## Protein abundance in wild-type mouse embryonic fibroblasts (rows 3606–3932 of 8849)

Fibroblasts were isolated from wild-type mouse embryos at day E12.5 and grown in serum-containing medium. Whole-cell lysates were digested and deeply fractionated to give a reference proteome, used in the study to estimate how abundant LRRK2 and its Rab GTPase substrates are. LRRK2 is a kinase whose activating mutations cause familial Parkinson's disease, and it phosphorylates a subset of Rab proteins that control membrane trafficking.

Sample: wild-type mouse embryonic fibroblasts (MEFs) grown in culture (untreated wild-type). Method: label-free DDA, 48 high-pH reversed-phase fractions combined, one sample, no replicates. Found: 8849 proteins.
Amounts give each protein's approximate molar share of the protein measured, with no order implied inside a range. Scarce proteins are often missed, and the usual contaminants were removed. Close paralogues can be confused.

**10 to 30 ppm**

  Aak1
  Abat
  Abcb1b
  Abcb7
  Abhd11
  Acap2
  Acox3
  Adissp
  Adm
  Adnp
  Agpat2
  Aif1l
  Ak5
  Aldh1a1
  Aldh1b1
  Aplp2
  Arfgef2
  Arhgap45
  Arhgef17
  Arl6ip6
  Armc6
  Armc8
  Asap1
  Asf1a
  Aspscr1
  Ate1
  Atg7
  B3galt6
  Bag5
  Bcl10
  Bcl2l1
  Bcs1l
  Bdh2
  Birc6
  Bnip2
  C1galt1
  Cand2
  Casp6
  Castor1
  Cavin4
  Ccdc167
  Cdc42bpa
  Cdh5
  Cdh6
  Cgref1
  Cldnd1
  Clip2
  Clpb
  Cmbl
  Cnot10
  Cnot3
  Cnp
  Cntn1
  Coa3
  Coa7
  Cobll1
  Cog5
  Cog6
  Coq6
  Cpd
  Cpq
  Crat
  Crnkl1
  Crot
  Cyth3
  Dck
  Ddx3y
  Ddx41
  Desi1
  Dhcr24
  Dhodh
  Dhrs13
  Diaph2
  Dmap1
  Dnajb9
  Dnmt1
  Dpf2
  Dsp
  Dusp12
  Ears2
  Edil3
  Efnb2
  Eif4ebp1
  Endod1
  Eno3
  Enpp4
  Epm2aip1
  Eva1b
  Exoc6b
  Exoc8
  Fam20b
  Fbxl20
  Fbxo30
  Fbxo6
  Fer
  Fhod1
  Fkbp15
  FRRS1
  Fuca2
  Fyco1
  Gale
  Gask1b
  Gatad2a
  Gcnt4
  Gdap2
  Gga1
  Git2
  Glmp
  Glul
  Gmfg
  Gnpda2
  Golm1
  Gsdme
  Gtf2f1
  Gvin1
  Hars2
  Hdac7
  Heatr3
  Heatr5a
  Hebp1
  Iah1
  Icmt
  Igfals
  Il6st
  Irf3
  Itga3
  Itprip
  Itsn1
  Jam3
  Kdm2a
  Khdrbs3
  Kif20a
  Kif3b
  Kirrel1
  Lancl2
  Larp7
  Lmf1
  Lrrc45
  Lrrc8d
  Lsg1
  Lsp1
  Ltn1
  Lyplal1
  Macf1
  Maea
  Maff
  Map3k20
  Masp1
  Mavs
  Maz
  Mbnl2
  Mcur1
  Meaf6
  Med17
  Med20
  Med8
  Mfn1
  Mia2
  Mmab
  Mms19
  Mrpl16
  Mrpl30
  Mrpl38
  Mrpl51
  Mrps28
  Msi1
  Msto1
  Mt-Cyb
  Mtmr6
  Mvk
  Myh14
  Myo7a
  Ncf1
  Ncf4
  Ndfip1
  Ndufa3
  Ndufaf5
  Nek6
  Nelfb
  Nemf
  Neu1
  Nexn
  Nherf1
  Nherf2
  Nkrf
  Noc3l
  Noct
  Nol10
  Nol11
  Nol6
  Nptx1
  Nr3c1
  Nsun4
  Nubpl
  Nudt16l1
  Nudt8
  Numb
  Nup188
  Orc1
  Os9
  Osbpl3
  Oxsm
  Pacs1
  Pafah2
  Phax
  Phc2
  Piezo1
  Pigx
  Pik3c2a
  Pkn1
  Plcg1
  Pold1
  Pold2
  Polr1e
  Polr2g
  Pop7
  Ppan
  Ppcs
  Ppp4r2
  Pptc7
  Prc1
  Prkab2
  Prr14
  Prxl2b
  Ptpn2
  Ptpn6
  Rab24
  Rab33b
  Rab3d
  Rab5if
  Rabep2
  Rabggta
  Rabl6
  Ralyl
  Rbbp5
  Rbmxl1
  Rdh10
  Rdh14
  Relch
  Rell1
  Rftn1
  Rint1
  Rmnd5a
  Rnf214
  Rock1
  Rpia
  Rpp14
  Rps19bp1
  Rrp7a
  Rtf1
  Rusf1
  Samd9l
  Sardh
  Scfd2
  Septin10
  Shoc2
  Sike1
  Sin3a
  Slc12a2
  Slc1a4
  Slc23a2
  Slc25a51
  Slc6a6
  Slc7a1
  Slc9a1
  Smap2
  Smchd1
  Smtn
  Snapin
  Snx8
  Spats2l
  Sqle
  Sra1
  Srek1
  Srgap2
  Srrm2
  Stard3nl
  Steep1
  Stk17b
  Ston1
  Stx6
  Sun1
  Svil
  Swi5
  Syngr2
  Syvn1
  Taf9
  Tbc1d13
  Tbc1d23
  Tbc1d5
  Tex261
  Tfdp1
  Thumpd3
  Tia1
  Timm8a1
  Timm8b
  Tle1
  Tmem167a
  Tmem192
  Tmem41b
  Tnfrsf23
  Tomm40l
  Tp53rkb
  Tradd
  Trappc11
  Trim3
  Trio
  Trmt2a
  Tubgcp2
  Tubgcp4
  Txnl4a
  Ube2g1
  Ubxn7
  Unc5b
  Utp20
  Vps16
  Vwa8
  Washc4
  Wdr37
  Wnk1
  Wtap
  Yipf3
  Zbtb8os
  Zdhhc21
  Znf330
  Znrd2
  Zpr1